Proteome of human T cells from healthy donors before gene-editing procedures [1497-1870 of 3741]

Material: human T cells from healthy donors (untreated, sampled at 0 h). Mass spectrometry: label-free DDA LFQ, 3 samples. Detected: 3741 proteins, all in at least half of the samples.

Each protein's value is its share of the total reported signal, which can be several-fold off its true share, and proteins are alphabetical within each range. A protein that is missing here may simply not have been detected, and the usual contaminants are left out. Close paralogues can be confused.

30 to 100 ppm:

| gene | accession | name |
| --- | --- | --- |
| AATF | Q9NY61 | Protein AATF |
| ABHD10 | Q9NUJ1 | Palmitoyl-protein thioesterase ABHD10, mitochondrial |
| ACAD9 | Q9H845 | Complex I assembly factor ACAD9, mitochondrial |
| ACAP1 | Q15027 | Arf-GAP with coiled-coil, ANK repeat and PH domain-containing protein 1 |
| ACTR1A | P61163 | Alpha-centractin |
| ADD1 | P35611 | Alpha-adducin |
| ADK | P55263 | Adenosine kinase |
| ADRM1 | Q16186 | Proteasomal ubiquitin receptor ADRM1 |
| AGFG1 | P52594 | Arf-GAP domain and FG repeat-containing protein 1 |
| AGL | P35573 | Glycogen debranching enzyme |
| AGO2 | Q9UKV8 | Protein argonaute-2 |
| AHCTF1 | Q8WYP5 | Protein ELYS |
| AK6 | Q9Y3D8 | Adenylate kinase isoenzyme 6 |
| AKAP8 | O43823 | A-kinase anchor protein 8 |
| ALKBH5 | Q6P6C2 | RNA demethylase ALKBH5 |
| ALOX5AP | P20292 | Arachidonate 5-lipoxygenase-activating protein |
| AP1G1 | O43747 | AP-1 complex subunit gamma-1 |
| APOBEC3G | Q9HC16 | DNA dC->dU-editing enzyme APOBEC-3G |
| ARF6 | P62330 | ADP-ribosylation factor 6 |
| ARHGAP4 | P98171 | Rho GTPase-activating protein 4 |
| ARID1A | O14497 | AT-rich interactive domain-containing protein 1A |
| ARL6IP4 | Q66PJ3 | ADP-ribosylation factor-like protein 6-interacting protein 4 |
| ARRB2 | P32121 | Beta-arrestin-2 |
| ATAD1 | Q8NBU5 | Outer mitochondrial transmembrane helix translocase |
| ATAD3B | Q5T9A4 | ATPase family AAA domain-containing protein 3B |
| ATP2B4 | P23634 | Plasma membrane calcium-transporting ATPase 4 |
| ATP5MF | P56134 | ATP synthase F(0) complex subunit f, mitochondrial |
| ATP6V1E1 | P36543 | V-type proton ATPase subunit E 1 |
| ATRIP | Q8WXE1 | ATR-interacting protein |
| ATXN10 | Q9UBB4 | Ataxin-10 |
| BAG6 | P46379 | Large proline-rich protein BAG6 |
| BAZ1A | Q9NRL2 | Bromodomain adjacent to zinc finger domain protein 1A |
| BCAS2 | O75934 | Pre-mRNA-splicing factor SPF27 |
| BCCIP | Q9P287 | BRCA2 and CDKN1A-interacting protein |
| BIN1 | O00499 | Myc box-dependent-interacting protein 1 |
| BLMH | Q13867 | Bleomycin hydrolase |
| BLTP3A | Q6BDS2 | Bridge-like lipid transfer protein family member 3A |
| BLVRB | P30043 | Flavin reductase (NADPH) |
| BRK1 | Q8WUW1 | Protein BRICK1 |
| CCDC12 | Q8WUD4 | Coiled-coil domain-containing protein 12 |
| CCDC6 | Q16204 | Coiled-coil domain-containing protein 6 |
| CD3G | P09693 | T-cell surface glycoprotein CD3 gamma chain |
| CD4 | P01730 | T-cell surface glycoprotein CD4 |
| CD59 | P13987 | CD59 glycoprotein |
| CD63 | P08962 | CD63 antigen |
| CDC73 | Q6P1J9 | Parafibromin |
| CDK11B/CDK11A | P21127 | Cyclin-dependent kinase 11B |
| CDK2 | P24941 | Cyclin-dependent kinase 2 |
| CDS2 | O95674 | Phosphatidate cytidylyltransferase 2 |
| CERS2 | Q96G23 | Ceramide synthase 2 |
| CGGBP1 | Q9UFW8 | CGG triplet repeat-binding protein 1 |
| CHAMP1 | Q96JM3 | Chromosome alignment-maintaining phosphoprotein 1 |
| CHCHD4 | Q8N4Q1 | Mitochondrial intermembrane space import and assembly protein 40 |
| CHERP | Q8IWX8 | Calcium homeostasis endoplasmic reticulum protein |
| CHLSN | Q9BRJ6 | Protein cholesin |
| CHMP1A | Q9HD42 | Charged multivesicular body protein 1a |
| CHORDC1 | Q9UHD1 | Cysteine and histidine-rich domain-containing protein 1 |
| CISD1 | Q9NZ45 | CDGSH iron-sulfur domain-containing protein 1 |
| CLASP1 | Q7Z460 | CLIP-associating protein 1 |
| CLPP | Q16740 | ATP-dependent Clp protease proteolytic subunit, mitochondrial |
| CNTRL | Q7Z7A1 | Centriolin |
| COMT | P21964 | Catechol O-methyltransferase |
| COPS5 | Q92905 | COP9 signalosome complex subunit 5 |
| COPZ1 | P61923 | Coatomer subunit zeta-1 |
| CORO1B | Q9BR76 | Coronin-1B |
| CORO1C | Q9ULV4 | Coronin-1C |
| COX6B1 | P14854 | Cytochrome c oxidase subunit 6B1 |
| CPSF3 | Q9UKF6 | Cleavage and polyadenylation specificity factor subunit 3 |
| CRKL | P46109 | Crk-like protein |
| CRLF3 | Q8IUI8 | Cytokine receptor-like factor 3 |
| CRNKL1 | Q9BZJ0 | Crooked neck-like protein 1 |
| CRYZ | Q08257 | Quinone oxidoreductase |
| CSNK2A2 | P19784 | Casein kinase II subunit alpha' |
| CTSD | P07339 | Cathepsin D |
| CUL4A | Q13619 | Cullin-4A |
| CWC15 | Q9P013 | Spliceosome-associated protein CWC15 homolog |
| CYCS | P99999 | Cytochrome c |
| CZIB | Q9NWV4 | CXXC motif containing zinc binding protein |
| DCPS | Q96C86 | m7GpppX diphosphatase |
| DCTN3 | O75935 | Dynactin subunit 3 |
| DDX41 | Q9UJV9 | Probable ATP-dependent RNA helicase DDX41 |
| DENR | O43583 | Density-regulated protein |
| DHCR7 | Q9UBM7 | 7-dehydrocholesterol reductase |
| DHFR | P00374 | Dihydrofolate reductase |
| DIMT1 | Q9UNQ2 | Dimethyladenosine transferase |
| DNAJB6 | O75190 | DnaJ homolog subfamily B member 6 |
| DNAJC2 | Q99543 | DnaJ homolog subfamily C member 2 |
| DNAJC3 | Q13217 | DnaJ homolog subfamily C member 3 |
| DOK2 | O60496 | Docking protein 2 |
| DPP4 | P27487 | Dipeptidyl peptidase 4 |
| DPY30 | Q9C005 | Protein dpy-30 homolog |
| DR1 | Q01658 | Protein Dr1 |
| DSTN | P60981 | Destrin |
| DTYMK | P23919 | Thymidylate kinase |
| DYNLL2 | Q96FJ2 | Dynein light chain 2, cytoplasmic |
| EBP | Q15125 | 3-beta-hydroxysteroid-Delta(8),Delta(7)-isomerase |
| ECE1 | P42892 | Endothelin-converting enzyme 1 |
| ECI1 | P42126 | Enoyl-CoA delta isomerase 1, mitochondrial |
| EDC3 | Q96F86 | Enhancer of mRNA-decapping protein 3 |
| EEA1 | Q15075 | Early endosome antigen 1 |
| EEF1E1 | O43324 | Eukaryotic translation elongation factor 1 epsilon-1 |
| EIF4A2 | Q14240 | Eukaryotic initiation factor 4A-II |
| EMC1 | Q8N766 | ER membrane protein complex subunit 1 |
| EMG1 | Q92979 | Ribosomal RNA small subunit methyltransferase NEP1 |
| ENOPH1 | Q9UHY7 | Enolase-phosphatase E1 |
| EPB41 | P11171 | Protein 4.1 |
| ERAP1 | Q9NZ08 | Endoplasmic reticulum aminopeptidase 1 |
| ERLIN2 | O94905 | Erlin-2 |
| ESF1 | Q9H501 | ESF1 homolog |
| EXOSC7 | Q15024 | Exosome complex component RRP42 |
| FAM107B | Q9H098 | Protein FAM107B |
| FAM50A | Q14320 | Protein FAM50A |
| FAM98B | Q52LJ0 | Protein FAM98B |
| FAS | P25445 | Tumor necrosis factor receptor superfamily member 6 |
| FDFT1 | P37268 | Squalene synthase |
| FIP1L1 | Q6UN15 | Pre-mRNA 3'-end-processing factor FIP1 |
| FKBP11 | Q9NYL4 | Peptidyl-prolyl cis-trans isomerase FKBP11 |
| FRYL | O94915 | Protein furry homolog-like |
| FSCN1 | Q16658 | Fascin |
| FUNDC2 | Q9BWH2 | FUN14 domain-containing protein 2 |
| GALNT2 | Q10471 | Polypeptide N-acetylgalactosaminyltransferase 2 |
| GET3 | O43681 | ATPase GET3 |
| GFM1 | Q96RP9 | Elongation factor G, mitochondrial |
| GLG1 | Q92896 | Golgi apparatus protein 1 |
| GNA13 | Q14344 | Guanine nucleotide-binding protein subunit alpha-13 |
| GNB2L1 | D6RF23 |  |
| GNPDA1 | P46926 | Glucosamine-6-phosphate deaminase 1 |
| GOLGB1 | Q14789 | Golgin subfamily B member 1 |
| GRAP2 | O75791 | GRB2-related adapter protein 2 |
| GRHPR | Q9UBQ7 | Glyoxylate reductase/hydroxypyruvate reductase |
| GSTM1/GSTM4 | P09488 | Glutathione S-transferase Mu 1 |
| GTF2B | Q00403 | Transcription initiation factor IIB |
| GTF2F2 | P13984 | General transcription factor IIF subunit 2 |
| H1-0 | P07305 | Histone H1.0 |
| HACD3 | Q9P035 | Very-long-chain (3R)-3-hydroxyacyl-CoA dehydratase 3 |
| HAT1 | O14929 | Histone acetyltransferase type B catalytic subunit |
| HDAC2 | Q92769 | Histone deacetylase 2 |
| HDGFL2 | Q7Z4V5 | Hepatoma-derived growth factor-related protein 2 |
| HINT2 | Q9BX68 | Adenosine 5'-monophosphoramidase HINT2 |
| HLA-DRA | P01903 | HLA class II histocompatibility antigen, DR alpha chain |
| HLA-DRB1 | P01911 | HLA class II histocompatibility antigen, DRB1 beta chain |
| HMGCS1 | Q01581 | Hydroxymethylglutaryl-CoA synthase, cytoplasmic |
| HSD17B12 | Q53GQ0 | Very-long-chain 3-oxoacyl-CoA reductase |
| HSPA14 | Q0VDF9 | Heat shock 70 kDa protein 14 |
| ICAM1 | P05362 | Intercellular adhesion molecule 1 |
| IDH1 | O75874 | Isocitrate dehydrogenase [NADP] cytoplasmic |
| IFITM1 | P13164 | Interferon-induced transmembrane protein 1 |
| IL2 | P60568 | Interleukin-2 |
| IMPA1 | P29218 | Inositol monophosphatase 1 |
| INPP5D | Q92835 | Phosphatidylinositol 3,4,5-trisphosphate 5-phosphatase 1 |
| IST1 | P53990 | IST1 homolog |
| ITGB1 | P05556 | Integrin beta-1 |
| JUND | P17535 | Transcription factor JunD |
| KIF14 | Q15058 | Kinesin-like protein KIF14 |
| KIF22 | Q14807 | Kinesin-like protein KIF22 |
| KIF2C | Q99661 | Kinesin-like protein KIF2C |
| KIFC1 | Q9BW19 | Kinesin-like protein KIFC1 |
| KLC1 | Q07866 | Kinesin light chain 1 |
| KPNA6 | O60684 | Importin subunit alpha-7 |
| KRI1 | Q8N9T8 | Protein KRI1 homolog |
| LAG3 | P18627 | Lymphocyte activation gene 3 protein |
| LARP4 | Q71RC2 | La-related protein 4 |
| LGALS3 | P17931 | Galectin-3 |
| LIG1 | P18858 | DNA ligase 1 |
| LPXN | O60711 | Leupaxin |
| LRBA | P50851 | Lipopolysaccharide-responsive and beige-like anchor protein |
| LRRC8C | Q8TDW0 | Volume-regulated anion channel subunit LRRC8C |
| LSM14A | Q8ND56 | Protein LSM14 homolog A |
| LSM3 | P62310 | U6 snRNA-associated Sm-like protein LSm3 |
| MAD2L1 | Q13257 | Mitotic spindle assembly checkpoint protein MAD2A |
| MAP2K3 | P46734 | Dual specificity mitogen-activated protein kinase kinase 3 |
| MFAP1 | P55081 | Microfibrillar-associated protein 1 |
| MOB1B/MOB1A | Q7L9L4 | MOB kinase activator 1B |
| MORF4L1 | Q9UBU8 | Mortality factor 4-like protein 1 |
| MOV10 | Q9HCE1 | Helicase MOV-10 |
| MRPL1 | Q9BYD6 | Large ribosomal subunit protein uL1m |
| MRPL19 | P49406 | Large ribosomal subunit protein bL19m |
| MRPL54 | Q6P161 | Large ribosomal subunit protein mL54 |
| MRPS22 | P82650 | Small ribosomal subunit protein mS22 |
| MSH2 | P43246 | DNA mismatch repair protein Msh2 |
| MTX1 | Q13505 | Metaxin-1 |
| MYDGF | Q969H8 | Myeloid-derived growth factor |
| MYO18A | Q92614 | Unconventional myosin-XVIIIa |
| NAE1 | Q13564 | NEDD8-activating enzyme E1 regulatory subunit |
| NAGK | Q9UJ70 | N-acetyl-D-glucosamine kinase |
| NANS | Q9NR45 | N-acetylneuraminate-9-phosphate synthase |
| NBEAL2 | Q6ZNJ1 | Neurobeachin-like protein 2 |
| NCAPH | Q15003 | Condensin complex subunit 2 |
| NCBP3 | Q53F19 | Nuclear cap-binding protein subunit 3 |
| NCLN | Q969V3 | BOS complex subunit NCLN |
| NDUFA10 | O95299 | NADH dehydrogenase [ubiquinone] 1 alpha subcomplex subunit 10, mitochondrial |
| NDUFA13 | Q9P0J0 | NADH dehydrogenase [ubiquinone] 1 alpha subcomplex subunit 13 |
| NDUFA8 | P51970 | NADH dehydrogenase [ubiquinone] 1 alpha subcomplex subunit 8 |
| NDUFAB1 | O14561 | Acyl carrier protein, mitochondrial |
| NDUFB11 | Q9NX14 | NADH dehydrogenase [ubiquinone] 1 beta subcomplex subunit 11, mitochondrial |
| NDUFV1 | P49821 | NADH dehydrogenase [ubiquinone] flavoprotein 1, mitochondrial |
| NGDN | Q8NEJ9 | Neuroguidin |
| NIBAN1 | Q9BZQ8 | Protein Niban 1 |
| NIP7 | Q9Y221 | 60S ribosome subunit biogenesis protein NIP7 homolog |
| NIPSNAP1 | Q9BPW8 | Protein NipSnap homolog 1 |
| NIT1 | Q86X76 | Deaminated glutathione amidase |
| NIT2 | Q9NQR4 | Omega-amidase NIT2 |
| NOB1 | Q9ULX3 | RNA-binding protein NOB1 |
| NOL10 | Q9BSC4 | Nucleolar protein 10 |
| NOP14 | P78316 | Nucleolar protein 14 |
| NPM3 | O75607 | Nucleoplasmin-3 |
| NSDHL | Q15738 | Sterol-4-alpha-carboxylate 3-dehydrogenase, decarboxylating |
| NUCB2 | P80303 | Nucleobindin-2 |
| NUDT1 | P36639 | Oxidized purine nucleoside triphosphate hydrolase |
| NUP160 | Q12769 | Nuclear pore complex protein Nup160 |
| NUP188 | Q5SRE5 | Nucleoporin NUP188 |
| NUP35 | Q8NFH5 | Nucleoporin NUP35 |
| NUP37 | Q8NFH4 | Nucleoporin Nup37 |
| NUP85 | Q9BW27 | Nuclear pore complex protein Nup85 |
| NUP88 | Q99567 | Nuclear pore complex protein Nup88 |
| NXF1 | Q9UBU9 | Nuclear RNA export factor 1 |
| OAS2 | P29728 | 2'-5'-oligoadenylate synthase 2 |
| OAT | P04181 | Ornithine aminotransferase, mitochondrial |
| OSBP | P22059 | Oxysterol-binding protein 1 |
| PAFAH1B2 | P68402 | Platelet-activating factor acetylhydrolase IB subunit alpha2 |
| PAXX | Q9BUH6 | Protein PAXX |
| PBRM1 | Q86U86 | Protein polybromo-1 |
| PDXK | O00764 | Pyridoxal kinase |
| PEF1 | Q9UBV8 | Peflin |
| PELP1 | Q8IZL8 | Proline-, glutamic acid- and leucine-rich protein 1 |
| PGRMC2 | O15173 | Membrane-associated progesterone receptor component 2 |
| PHF5A | Q7RTV0 | PHD finger-like domain-containing protein 5A |
| PHF6 | Q8IWS0 | PHD finger protein 6 |
| PIEZO1 | Q92508 | Piezo-type mechanosensitive ion channel component 1 |
| PIK3R1 | P27986 | Phosphatidylinositol 3-kinase regulatory subunit alpha |
| PLAA | Q9Y263 | Phospholipase A-2-activating protein |
| PLPBP | O94903 | Pyridoxal phosphate homeostasis protein |
| PMPCB | O75439 | Mitochondrial-processing peptidase subunit beta |
| PMVK | Q15126 | Phosphomevalonate kinase |
| POLDIP2 | Q9Y2S7 | Polymerase delta-interacting protein 2 |
| POLR1C | O15160 | DNA-directed RNA polymerases I and III subunit RPAC1 |
| POLR2C | P19387 | DNA-directed RNA polymerase II subunit RPB3 |
| POTEE/POTEI | Q6S8J3 | POTE ankyrin domain family member E |
| PPAN | Q9NQ55 | Suppressor of SWI4 1 homolog |
| PPIL1 | Q9Y3C6 | Peptidyl-prolyl cis-trans isomerase-like 1 |
| PPP1R8 | Q12972 | Nuclear inhibitor of protein phosphatase 1 |
| PPP1R9B | Q96SB3 | Neurabin-2 |
| PQBP1 | O60828 | Polyglutamine-binding protein 1 |
| PRKACA | P17612 | cAMP-dependent protein kinase catalytic subunit alpha |
| PRP4K | Q13523 | Serine/threonine-protein kinase PRP4 homolog |
| PRPF38A | Q8NAV1 | Pre-mRNA-splicing factor 38A |
| PRPF38B | Q5VTL8 | Pre-mRNA-splicing factor 38B |
| PSMB5 | P28074 | Proteasome subunit beta type-5 |
| PSMD10 | O75832 | 26S proteasome non-ATPase regulatory subunit 10 |
| PTBP3 | O95758 | Polypyrimidine tract-binding protein 3 |
| PTPN11 | Q06124 | Tyrosine-protein phosphatase non-receptor type 11 |
| PUM2 | Q8TB72 | Pumilio homolog 2 |
| PURA | Q00577 | Transcriptional activator protein Pur-alpha |
| PYCR1 | P32322 | Pyrroline-5-carboxylate reductase 1, mitochondrial |
| RAB18 | Q9NP72 | Ras-related protein Rab-18 |
| RAB21 | Q9UL25 | Ras-related protein Rab-21 |
| RAB35 | Q15286 | Ras-related protein Rab-35 |
| RAB37 | Q96AX2 | Ras-related protein Rab-37 |
| RAD23A | P54725 | UV excision repair protein RAD23 homolog A |
| RALA | P11233 | Ras-related protein Ral-A |
| RAP2C | Q9Y3L5 | Ras-related protein Rap-2c |
| RBBP6 | Q7Z6E9 | E3 ubiquitin-protein ligase RBBP6 |
| RBM10 | P98175 | RNA-binding protein 10 |
| RBM12 | Q9NTZ6 | RNA-binding protein 12 |
| RBM26 | Q5T8P6 | RNA-binding protein 26 |
| RBM27 | Q9P2N5 | RNA-binding protein 27 |
| RBPJ | Q06330 | Recombining binding protein suppressor of hairless |
| RCL1 | Q9Y2P8 | RNA 3'-terminal phosphate cyclase-like protein |
| RCSD1 | Q6JBY9 | CapZ-interacting protein |
| RDH11 | Q8TC12 | Retinol dehydrogenase 11 |
| REL | Q04864 | Proto-oncogene c-Rel |
| RER1 | O15258 | Protein RER1 |
| RFC3 | P40938 | Replication factor C subunit 3 |
| RIF1 | Q5UIP0 | Telomere-associated protein RIF1 |
| RNMT | O43148 | mRNA cap guanine-N(7) methyltransferase |
| RO60 | P10155 | RNA-binding protein RO60 |
| RPAP3 | Q9H6T3 | RNA polymerase II-associated protein 3 |
| RPL37A | P61513 | Large ribosomal subunit protein eL43 |
| RPS27L | Q71UM5 | Ribosomal protein eS27-like |
| RPS4Y1 | P22090 | Small ribosomal subunit protein eS4, Y isoform 1 |
| RRAS2 | P62070 | Ras-related protein R-Ras2 |
| RTN3 | O95197 | Reticulon-3 |
| RUNX3 | Q13761 | Runt-related transcription factor 3 |
| SAMSN1 | Q9NSI8 | SAM domain-containing protein SAMSN-1 |
| SBDS | Q9Y3A5 | Ribosome maturation protein SBDS |
| SCAF11 | Q99590 | Protein SCAF11 |
| SCAF4 | O95104 | SR-related and CTD-associated factor 4 |
| SCFD1 | Q8WVM8 | Sec1 family domain-containing protein 1 |
| SCO1 | O75880 | Protein SCO1 homolog, mitochondrial |
| SDCBP | O00560 | Syntenin-1 |
| SEC23IP | Q9Y6Y8 | SEC23-interacting protein |
| SEC62 | Q99442 | Translocation protein SEC62 |
| SEC63 | Q9UGP8 | Translocation protein SEC63 homolog |
| SELENOH | Q8IZQ5 | Selenoprotein H |
| SEMA7A | O75326 | Semaphorin-7A |
| SERF2 | P84101 | Small EDRK-rich factor 2 |
| SH2D2A | Q9NP31 | SH2 domain-containing protein 2A |
| SH3BGRL | O75368 | Adapter SH3BGRL |
| SH3GL1 | Q99961 | Endophilin-A2 |
| SH3GLB2 | Q9NR46 | Endophilin-B2 |
| SLC16A1 | P53985 | Monocarboxylate transporter 1 |
| SLC25A20 | O43772 | Mitochondrial carnitine/acylcarnitine carrier protein |
| SLC25A22/SLC25A18 | Q9H936 | Mitochondrial glutamate carrier 1 |
| SLC35A4 | L0R6Q1 | SLC35A4 upstream open reading frame protein |
| SLK | Q9H2G2 | STE20-like serine/threonine-protein kinase |
| SMAP2 | Q8WU79 | Stromal membrane-associated protein 2 |
| SMARCA2 | P51531 | SWI/SNF-related matrix-associated actin-dependent regulator of chromatin subfamily A member 2 |
| SMARCB1 | Q12824 | SWI/SNF-related matrix-associated actin-dependent regulator of chromatin subfamily B member 1 |
| SNX1 | Q13596 | Sorting nexin-1 |
| SNX2 | O60749 | Sorting nexin-2 |
| SNX3 | O60493 | Sorting nexin-3 |
| SNX6 | Q9UNH7 | Sorting nexin-6 |
| SPCS1 | Q9Y6A9 | Signal peptidase complex subunit 1 |
| SPCS3 | P61009 | Signal peptidase complex subunit 3 |
| SPOUT1 | Q5T280 | 28S rRNA (uridine-N(3))-methyltransferase |
| SRFBP1 | Q8NEF9 | Serum response factor-binding protein 1 |
| SRP19 | P09132 | Signal recognition particle 19 kDa protein |
| SRSF11 | Q05519 | Serine/arginine-rich splicing factor 11 |
| STAM | Q92783 | Signal transducing adapter molecule 1 |
| STK24 | Q9Y6E0 | Serine/threonine-protein kinase 24 |
| STRN | O43815 | Striatin |
| STXBP3 | O00186 | Syntaxin-binding protein 3 |
| SUMF2 | Q8NBJ7 | Inactive C-alpha-formylglycine-generating enzyme 2 |
| TBRG4 | Q969Z0 | FAST kinase domain-containing protein 4 |
| TCAF2 | A6NFQ2 | TRPM8 channel-associated factor 2 |
| TFG | Q92734 | Protein TFG |
| THOC2 | Q8NI27 | THO complex subunit 2 |
| THOC3 | Q96J01 | THO complex subunit 3 |
| THOP1 | P52888 | Thimet oligopeptidase |
| TIMM9 | Q9Y5J7 | Mitochondrial import inner membrane translocase subunit Tim9 |
| TIPRL | O75663 | TIP41-like protein |
| TK1 | P04183 | Thymidine kinase, cytosolic |
| TM9SF3 | Q9HD45 | Transmembrane 9 superfamily member 3 |
| TMA16 | Q96EY4 | Translation machinery-associated protein 16 |
| TMCO1 | Q9UM00 | Calcium load-activated calcium channel |
| TMED4 | Q7Z7H5 | Transmembrane emp24 domain-containing protein 4 |
| TMEM205 | Q6UW68 | Transmembrane protein 205 |
| TMEM214 | Q6NUQ4 | Transmembrane protein 214 |
| TNF | P01375 | Tumor necrosis factor |
| TNFAIP3 | P21580 | Tumor necrosis factor alpha-induced protein 3 |
| TNPO3 | Q9Y5L0 | Transportin-3 |
| TPD52 | P55327 | Tumor protein D52 |
| TRAF1 | Q13077 | TNF receptor-associated factor 1 |
| TRIM25 | Q14258 | E3 ubiquitin/ISG15 ligase TRIM25 |
| TRIP12 | Q14669 | E3 ubiquitin-protein ligase TRIP12 |
| TRNT1 | Q96Q11 | CCA tRNA nucleotidyltransferase 1, mitochondrial |
| TTN | Q8WZ42 | Titin |
| TUBG1/TUBG2 | P23258 | Tubulin gamma-1 chain |
| TXNDC12 | O95881 | Thioredoxin domain-containing protein 12 |
| TXNDC17 | Q9BRA2 | Thioredoxin domain-containing protein 17 |
| UBE2K | P61086 | Ubiquitin-conjugating enzyme E2 K |
| UBQLN1 | Q9UMX0 | Ubiquilin-1 |
| UCHL3 | P15374 | Ubiquitin carboxyl-terminal hydrolase isozyme L3 |
| UMPS | P11172 | Uridine 5'-monophosphate synthase |
| UQCRQ | O14949 | Cytochrome b-c1 complex subunit 8 |
| USP10 | Q14694 | Ubiquitin carboxyl-terminal hydrolase 10 |
| UTP15 | Q8TED0 | U3 small nucleolar RNA-associated protein 15 homolog |
| VPS26A | O75436 | Vacuolar protein sorting-associated protein 26A |
| VPS29 | Q9UBQ0 | Vacuolar protein sorting-associated protein 29 |
| WDHD1 | O75717 | WD repeat and HMG-box DNA-binding protein 1 |
| WDR75 | Q8IWA0 | WD repeat-containing protein 75 |
| WIPF1 | O43516 | WAS/WASL-interacting protein family member 1 |
| WTAP | Q15007 | Pre-mRNA-splicing regulator WTAP |
| XAB2 | Q9HCS7 | Pre-mRNA-splicing factor SYF1 |
| XPNPEP1 | Q9NQW7 | Xaa-Pro aminopeptidase 1 |
| XPO5 | Q9HAV4 | Exportin-5 |
| XPO7 | Q9UIA9 | Exportin-7 |
| XPOT | O43592 | Exportin-T |
| YME1L1 | Q96TA2 | ATP-dependent zinc metalloprotease YME1L1 |
| ZC3H11A | O75152 | Zinc finger CCCH domain-containing protein 11A |
| ZC3H15 | Q8WU90 | Zinc finger CCCH domain-containing protein 15 |
| ZNF326 | Q5BKZ1 | DBIRD complex subunit ZNF326 |
| ZNF598 | Q86UK7 | E3 ubiquitin-protein ligase ZNF598 |
| ZPR1 | O75312 | Zinc finger protein ZPR1 |